SPAC1687.19c (Queuine tRNA-ribosyltransferase catalytic subunit) in Schizosaccharomyces pombe

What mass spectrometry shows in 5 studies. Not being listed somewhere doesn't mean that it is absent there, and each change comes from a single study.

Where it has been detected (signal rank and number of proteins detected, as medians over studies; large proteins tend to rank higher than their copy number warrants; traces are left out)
  cultured cells	no. 1200 of 2400 (3 studies, 1100 to 1600)

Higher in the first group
  culture medium of Schizosaccharomyces pombe cells grown in defined synthetic medium for 12 h | phosphate starvation for 12 h vs phosphate-replete medium | 3.1× (n=3)

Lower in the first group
  Schizosaccharomyces pombe whole-cell lysates | phosphate-free medium for 4 h vs before starvation | 1.3×
  Schizosaccharomyces pombe whole-cell lysates | phosphate-free medium for 8 h vs before starvation | 1.5×
  Schizosaccharomyces pombe whole-cell lysates | phosphate-free medium for 12 h vs before starvation | 1.5×
  Schizosaccharomyces pombe whole-cell lysates | phosphate-free medium for 24 h vs before starvation | 1.6×